CALS1 Callose synthase 1 in Arabidopsis thaliana

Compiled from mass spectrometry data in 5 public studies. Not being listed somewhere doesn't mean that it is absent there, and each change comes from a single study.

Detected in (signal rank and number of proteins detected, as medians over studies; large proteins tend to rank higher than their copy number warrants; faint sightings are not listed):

  root — #1600 of 7600 (3 studies, 1400 to 2900)

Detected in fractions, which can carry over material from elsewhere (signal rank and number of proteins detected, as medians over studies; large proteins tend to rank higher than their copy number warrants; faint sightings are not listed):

  root, plasma membrane — #750 of 4800 (1 study)

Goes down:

  Arabidopsis thaliana plants; carbon starvation vs control with carbon, in atg5 knockout: quantified only in atg5 control (n=4)